Title: Proximity labeling around Drosophila STING in S2 cells: dSTING-MiniTurbo versus EGFP control

Drosophila S2 cells were transfected with fly STING fused to the MiniTurbo biotin ligase and a nuclear export signal, or with EGFP as a control lacking the ligase. Biotin was added to both, and biotinylated proteins were captured on streptavidin beads and identified. STING is a membrane adaptor of innate immunity that normally sits in the endoplasmic reticulum and can activate NF-κB signaling. In flies the NF-κB factor downstream of this kind of signaling is Relish.

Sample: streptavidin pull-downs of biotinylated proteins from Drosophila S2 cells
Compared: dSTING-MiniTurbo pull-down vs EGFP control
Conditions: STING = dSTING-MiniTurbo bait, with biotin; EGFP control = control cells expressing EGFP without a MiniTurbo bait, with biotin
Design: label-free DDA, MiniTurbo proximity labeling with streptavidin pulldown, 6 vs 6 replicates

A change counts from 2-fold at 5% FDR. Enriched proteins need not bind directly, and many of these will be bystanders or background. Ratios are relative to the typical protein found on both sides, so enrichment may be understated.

Of 1646 proteins tested, 182 were enriched.

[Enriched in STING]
Sting Stimulator of interferon genes protein homolog — 3600x, 6/6 agree
boca LDLR chaperone boca — 490x, 6/6 agree
Dmel\CG14894 submitted name: LP07287p — 350x, 6/6 agree
ERp44 submitted name: LD41494p — 280x, 6/6 agree
CG9257-RA submitted name: FI23935p1 — 140x, 6/6 agree
Hmu Adipocyte plasma membrane-associated protein Hemomucin — 77x, 6/6 agree
Dmel\CG7556 submitted name: GH07340p — 58x, 6/6 agree
Dmel\CG11436 submitted name: LD19190p — 57x, 6/6 agree
Creld submitted name: RE58433p — 49x, 6/6 agree
B5RJ22 Galactosylgalactosylxylosylprotein 3-beta-glucuronosyltransferase — 45x, 6/6 agree
Dmel\CG3226 Calcyclin-binding protein — 34x, 6/6 agree
dgt6 Augmin complex subunit dgt6 — 33x, 6/6 agree
FucT6 Alpha-(1,6)-fucosyltransferase — 31x, 6/6 agree
ergic53 submitted name: Ergic53, isoform A — 31x, 6/6 agree
su(sable) submitted name: FI21160p1 — 29x, 6/6 agree
dgt2 Augmin complex subunit dgt2 — 28x, 6/6 agree
CG30394 submitted name: LP02363p — 26x, 6/6 agree
Grp170 submitted name: EG:25E8.1 protein — 22x, 6/6 agree
Gtp-bp-RA submitted name: FI05231p — 20x, 6/6 agree
Dmel\CG12945 Uncharacterized protein, isoform C — 18x, 6/6 agree
Tango1 Transport and Golgi organization protein 1 — 16x, 6/6 agree
CG31035 WD repeat-containing protein 44 — 16x, 6/6 agree
Zyx submitted name: LD06023 isoform — 15x, 6/6 agree
Dmel\CG8507 submitted name: LD29322p — 14x, 6/6 agree
Fkbp13 peptidylprolyl isomerase — 14x, 6/6 agree
ArfGAP3 submitted name: ADP-ribosylation factor GTPase activating protein 3, isoform E — 13x, 6/6 agree
Cka submitted name: Connector of kinase to AP-1, isoform F — 13x, 6/6 agree
nsl1 submitted name: Non-specific lethal 1, isoform M — 13x, 6/6 agree
PAPLA1 submitted name: LD21041p — 12x, 6/6 agree
Ptp61F-RA submitted name: LP02164p — 12x, 6/6 agree
mys Integrin beta — 12x, 6/6 agree
sordd1 RING-type E3 ubiquitin transferase — 12x, 6/6 agree
Dmel\CG1371 Nodal modulator 3 — 11x, 6/6 agree
HIP Hsc70-interacting protein 1 — 11x, 6/6 agree
Fer1HCH Ferritin heavy chain — 9.8x, 6/6 agree
Sil1 Nucleotide exchange factor Sil1 — 9.6x, 6/6 agree
GM130 submitted name: Golgi matrix protein 130 kD — 9.5x, 6/6 agree
Fgop2 submitted name: Fibroblast growth factor receptor 1 oncogene partner 2, isoform B — 9.3x, 6/6 agree
Tango5 submitted name: FI17817p1 — 9.1x, 6/6 agree
CG5741 Uncharacterized protein, isoform G — 8.6x, 6/6 agree
MSBP submitted name: LD12946p — 8.5x, 6/6 agree
CaBP1 Protein disulfide-isomerase A6 homolog — 8.5x, 6/6 agree
Alg12 Dol-P-Man:Man(7)GlcNAc(2)-PP-Dol alpha-1,6-mannosyltransferase — 8x, 6/6 agree
Gp93 Heat shock protein 83 — 7.9x, 6/6 agree
anon-WO0172774.24 submitted name: BcDNA.GH10229 — 7.7x, 6/6 agree
BcDNA:RH61042 submitted name: FI09328p — 7.6x, 6/6 agree
Vap33 submitted name: VAMP-associated protein 33kDa, isoform A — 7.5x, 6/6 agree
Zasp52 PDZ and LIM domain protein Zasp — 7.2x, 6/6 agree
scf submitted name: Supercoiling factor variant A — 6.7x, 6/6 agree
Vha68-2 V-type proton ATPase catalytic subunit A isoform 2 — 6.4x, 6/6 agree
ERp60 Protein disulfide-isomerase — 6.3x, 6/6 agree
Pdi Protein disulfide-isomerase — 6.3x, 6/6 agree
snz submitted name: FI21262p1 — 6.2x, 6/6 agree
sel Protein seele — 6.1x, 6/6 agree
Stip1 submitted name: LD03220p — 6x, 6/6 agree
Phb1 Prohibitin 1 — 5.9x, 6/6 agree
Faf2 submitted name: Fas-associated factor 2, isoform A — 5.9x, 6/6 agree
NUCB1 submitted name: Calcium binding EF-hand protein — 5.8x, 6/6 agree
endos submitted name: Endosulfine, isoform A — 5.7x, 6/6 agree
ImpL3 L-lactate dehydrogenase — 5.6x, 6/6 agree
Nup62 Nuclear pore glycoprotein p62 — 5.5x, 6/6 agree
cPges Cytosolic Prostaglandin E synthase — 5.5x, 6/6 agree
kibra Protein kibra — 5.3x, 5/5 agree
Slmap submitted name: LD47843p — 5.3x, 6/6 agree
prtp Thioredoxin domain-containing protein 5 homolog — 5.2x, 6/6 agree
Hrd3 submitted name: HMG-coA reductase degradation 3, isoform A — 5.1x, 6/6 agree
hook Protein hook — 5.1x, 6/6 agree
PH4alphaEFB procollagen-proline 4-dioxygenase — 5.1x, 6/6 agree
CG30291 CDK5RAP3 protein homolog — 5x, 6/6 agree
Nup214 Nuclear pore complex protein Nup214 — 5x, 6/6 agree
ArfGAP1 submitted name: ADP-ribosylation factor GTPase activating protein 1, isoform B — 4.7x, 6/6 agree
FLASH submitted name: LD12230p — 4.7x, 6/6 agree
LqfR submitted name: LqfR-L — 4.6x, 6/6 agree
Dmel\CG12065 submitted name: GH15213p — 4.6x, 3/3 agree
ALiX submitted name: ALG-2 interacting protein X — 4.6x, 6/6 agree
Pop4 Ribonuclease P protein subunit p29 — 4.5x, 6/6 agree
vlc submitted name: RE52822p — 4.5x, 6/6 agree
deltaCOP-RB Coatomer subunit delta — 4.4x, 6/6 agree
CG10977 Uncharacterized protein, isoform F — 4.3x, 6/6 agree
nudC Nuclear migration protein nudC — 4.3x, 6/6 agree
lincRNA.1023 submitted name: FI02109p — 4.3x, 6/6 agree
NTPase submitted name: FI18627p1 — 4.3x, 6/6 agree
Tm1 submitted name: Tropomyosin 1, isoform Q — 4.2x, 6/6 agree
sip2 submitted name: LD08056p — 4.1x, 6/6 agree
Stim Stromal interaction molecule homolog — 4.1x, 6/6 agree
Dmel\CG3702 submitted name: LP05054p — 4.1x, 6/6 agree
iPLA2-VIA phospholipase A2 — 4.1x, 6/6 agree
CG3024 submitted name: CG3024 — 4x, 6/6 agree
Usp10 submitted name: LD28815p — 3.9x, 6/6 agree
fabp submitted name: SD12036p — 3.9x, 6/6 agree
Osbp Oxysterol-binding protein — 3.9x, 6/6 agree
Dmel\CG42354 Uncharacterized protein, isoform F — 3.8x, 6/6 agree
eRF3 submitted name: Elongation factor 1 alpha-like factor — 3.8x, 6/6 agree
Cisd CDGSH iron-sulfur domain protein — 3.7x, 6/6 agree
Vps13 Intermembrane lipid transfer protein Vps13 — 3.6x, 6/6 agree
parvin submitted name: GH23568p — 3.5x, 6/6 agree
Arl2 ADP-ribosylation factor-like protein 2 — 3.5x, 6/6 agree
BcDNA.GH06032 submitted name: BcDNA.GH06032 — 3.5x, 6/6 agree
RnrS Ribonucleoside-diphosphate reductase subunit M2 — 3.5x, 6/6 agree
Pax submitted name: SD04793p — 3.5x, 6/6 agree
dgt5 Augmin complex subunit dgt5 — 3.5x, 6/6 agree
Dmel\CG2875 submitted name: LD21615p — 3.5x, 6/6 agree
RpS27A Ubiquitin-ribosomal protein eS31 fusion protein — 3.5x, 6/6 agree
wrd Serine/threonine protein phosphatase 2A regulatory subunit — 3.4x, 6/6 agree
LKRSDH submitted name: Lysine ketoglutarate reductase/saccharopine dehydrogenase, isoform A — 3.4x, 6/6 agree
Ufl1 E3 UFM1-protein ligase 1 homolog — 3.4x, 6/6 agree
Uggt UDP-glucose:glycoprotein glucosyltransferase — 3.4x, 3/3 agree
Dmel\CG12576 Uncharacterized protein, isoform B — 3.3x, 6/6 agree
ana2 submitted name: Anastral spindle 2, isoform B — 3.3x, 6/6 agree
Dmel\CG15611 submitted name: RE34668p — 3.3x, 6/6 agree
Dmel\CG1513 Oxysterol-binding protein — 3.2x, 6/6 agree
lace submitted name: Serine palmitoyl transferase LCB2 subunit — 3.2x, 6/6 agree
shu Inactive peptidyl-prolyl cis-trans isomerase shutdown — 3.1x, 6/6 agree
Lasp LIM and SH3 domain protein Lasp — 3.1x, 6/6 agree
Slh Protein sly1 homolog — 3.1x, 6/6 agree
Nmt Glycylpeptide N-tetradecanoyltransferase — 3.1x, 6/6 agree
wcd U3 small nucleolar RNA-associated protein 18 homolog — 3x, 6/6 agree
Ae2 Anion exchange protein — 3x, 6/6 agree
oys Lysophospholipid acyltransferase 6 — 3x, 6/6 agree
anon-WO0140519.208 submitted name: LD45181p — 2.9x, 6/6 agree
Sf3b3 Splicing factor 3B subunit 3 — 2.9x, 6/6 agree
His4r Histone H4 — 2.9x, 6/6 agree
cora Protein 4.1 homolog — 2.8x, 6/6 agree
Snx6 Sorting nexin — 2.7x, 6/6 agree
l(2)gl submitted name: Lethal (2) giant larvae, isoform G — 2.7x, 6/6 agree
Rpt3 submitted name: 26S proteasome regulatory complex subunit p48A — 2.7x, 6/6 agree
Droj2 submitted name: DnaJ-like-2, isoform A — 2.7x, 6/6 agree
SkpA submitted name: GEO01111p1 — 2.6x, 6/6 agree
tmod-RA submitted name: LD07593p — 2.6x, 6/6 agree
tacc submitted name: Transforming acidic coiled-coil protein, isoform K — 2.6x, 6/6 agree
EMC1 ER membrane protein complex subunit 1 — 2.5x, 6/6 agree
pbl submitted name: SD01796p — 2.5x, 5/6 agree
Dhc64C submitted name: Dynein heavy chain 64C, isoform G — 2.5x, 6/6 agree
Mcm6-RA DNA replication licensing factor MCM6 — 2.5x, 6/6 agree
capt submitted name: Capulet, isoform A — 2.4x, 6/6 agree
Det submitted name: Deterin — 2.4x, 6/6 agree
Fkbp59 peptidylprolyl isomerase — 2.4x, 6/6 agree
Pgk Phosphoglycerate kinase — 2.4x, 6/6 agree
Hrs-RA Hepatocyte growth factor-regulated tyrosine kinase substrate — 2.4x, 6/6 agree
Sec63 submitted name: RE14391p — 2.3x, 6/6 agree
Hsc70-5 submitted name: Heat shock protein cognate 5, isoform B — 2.3x, 6/6 agree
beag submitted name: Beag — 2.3x, 6/6 agree
Mlc-c submitted name: Myosin light chain cytoplasmic, isoform B — 2.3x, 6/6 agree
Flo2 submitted name: Flotillin 2, isoform F — 2.3x, 6/6 agree
cact submitted name: Cactus, isoform E — 2.3x, 6/6 agree
Ubr1 E3 ubiquitin-protein ligase — 2.3x, 6/6 agree
pnr submitted name: Pannier, isoform C — 2.3x, 5/6 agree
Poc1 POC1 centriolar protein homolog — 2.3x, 6/6 agree
vkg submitted name: Viking, isoform A — 2.3x, 6/6 agree
Jupiter-RD Microtubule-associated protein Jupiter — 2.3x, 6/6 agree
Akap200 submitted name: A kinase anchor protein 200, isoform D — 2.3x, 6/6 agree
Rat1 5'-3' exoribonuclease 2 homolog — 2.2x, 6/6 agree
RpS17 Small ribosomal subunit protein eS17 — 2.2x, 6/6 agree
RpL36A submitted name: IP17351p — 2.2x, 6/6 agree
Eno Enolase — 2.2x, 6/6 agree
CG1633 submitted name: CG1633 — 2.2x, 6/6 agree
PpD3 protein-serine/threonine phosphatase — 2.2x, 6/6 agree
Spt-I submitted name: RE58623p — 2.2x, 6/6 agree
Col4a1 Collagen alpha-1(IV) chain — 2.2x, 6/6 agree
RanGAP submitted name: Ran GTPase activating protein — 2.2x, 6/6 agree
A9UNH8 submitted name: RE26910p — 2.2x, 6/6 agree
RpS10b-RB submitted name: RH14172p — 2.2x, 6/6 agree
Dmtn submitted name: Dementin, isoform G — 2.2x, 6/6 agree
CG14973 Uncharacterized protein, isoform G — 2.1x, 5/6 agree
Inos Inositol-3-phosphate synthase — 2.1x, 6/6 agree
Syx18 submitted name: LD37002p — 2.1x, 6/6 agree
Dmel\CG6891 submitted name: GEO10539p1 — 2.1x, 6/6 agree
TER94 Transitional endoplasmic reticulum ATPase TER94 — 2.1x, 6/6 agree
DCP1 submitted name: Decapping protein 1, isoform A — 2.1x, 6/6 agree
spp submitted name: Signal peptide peptidase — 2.1x, 6/6 agree
GckIII submitted name: RE38276p — 2.1x, 6/6 agree
Dmel\CG2852 Peptidyl-prolyl cis-trans isomerase — 2x, 6/6 agree
Hsp110 submitted name: Hsc70Cb, isoform A — 2x, 6/6 agree
mRpS31 28S ribosomal protein S31, mitochondrial — 2x, 6/6 agree
eIF3l Eukaryotic translation initiation factor 3 subunit L — 2x, 6/6 agree
Cyp1 Peptidyl-prolyl cis-trans isomerase — 2x, 6/6 agree

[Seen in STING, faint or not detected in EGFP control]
Sec20 submitted name: IP18173p — 6/6 replicates
CG9617 submitted name: CG9617-PA — 6/6 replicates
alpha-Man-IIa Alpha-mannosidase — 6/6 replicates
Rel Nuclear factor NF-kappa-B p110 subunit — 6/6 replicates
cv-2 submitted name: Crossveinless 2 — 6/6 replicates
Egm Complex I assembly factor Egm, mitochondrial — 6/6 replicates

Many of the enriched proteins belong to the endoplasmic reticulum and early secretory pathway: chaperones and folding enzymes such as ERp44, Grp170 and Fkbp13, the cargo receptor ergic53, Tango1, boca and glycosylation enzymes. This matches where STING resides. The NF-κB protein Relish (Rel) was detected with the STING bait but not in the EGFP control. Proximity labeling reports proteins that were near the bait, not necessarily direct binders, and the bait itself tops the list.